**Danio rerio Pre-mRNA-processing factor 19 (prpf19)**

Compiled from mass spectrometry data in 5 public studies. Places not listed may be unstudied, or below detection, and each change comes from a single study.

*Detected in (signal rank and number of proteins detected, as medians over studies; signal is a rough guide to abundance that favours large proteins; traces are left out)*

PAC2 cells  rank 400 of 6400 (1 study)
embryo  rank 1100 of 2700 (2 studies, 850 to 1300)
eye  rank 1100 of 2700 (1 study)
atrium  rank 1600 of 5300 (1 study)
ventricle  rank 1800 of 5000 (1 study)